Glrb, Glycine receptor subunit beta in Mus musculus

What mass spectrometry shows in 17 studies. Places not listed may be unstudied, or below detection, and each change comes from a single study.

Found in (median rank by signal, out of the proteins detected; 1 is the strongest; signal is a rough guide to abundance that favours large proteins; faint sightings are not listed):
retina [no. 3900 of 6700 (4 studies, 2800 to 4100)]
neural retina [no. 3800 of 6200 (2 studies, 3400 to 4300)]
brain [no. 4600 of 8900 (4 studies, 3900 to 5800)]
kidney glomerulus [no. 4600 of 8800 (1 study)]
hypothalamus [no. 4700 of 7100 (2 studies, 4500 to 4900)]
striatum [no. 6100 of 8800 (1 study)]
liver [no. 7300 of 11000 (1 study)]

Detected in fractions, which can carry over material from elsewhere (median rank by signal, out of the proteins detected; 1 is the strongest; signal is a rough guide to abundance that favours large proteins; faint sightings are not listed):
brain and spinal cord, myelin [no. 1000 of 4400 (1 study)]

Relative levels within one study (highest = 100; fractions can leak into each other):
dorsal spinal cord 100, dorsal root ganglion 4

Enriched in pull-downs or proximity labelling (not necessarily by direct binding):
anti-gephyrin antibody 3B11 pull-down vs control IgG pull-down [pull-downs with anti-gephyrin or control binders from cortex and hippocampus lysates of adult C57BL/6J mice vs pull-downs with control IgG from cortex and hippocampus lysates of adult C57BL/6J mice]: quantified only in 3B11 antibody (n=3, technical repeats)
anti-gephyrin DARPin-hFc 27F3 pull-down vs control DARPin E3_5-hFc pull-down [pull-downs with anti-gephyrin or control binders from cortex and hippocampus lysates of adult C57BL/6J mice]: quantified only in DARPin 27F3 (n=3, technical repeats)
anti-gephyrin DARPin-hFc 27G2 pull-down vs control DARPin E3_5-hFc pull-down [pull-downs with anti-gephyrin or control binders from cortex and hippocampus lysates of adult C57BL/6J mice]: quantified only in DARPin 27G2 (n=3, technical repeats)

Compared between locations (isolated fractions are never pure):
dorsal spinal cord vs dorsal root ganglia [Mus musculus]: 27× higher (n=6)
kidney vs brain [Mus musculus]: 6.4× lower (n=2)
liver vs brain [Mus musculus]: 2.3× lower (n=2)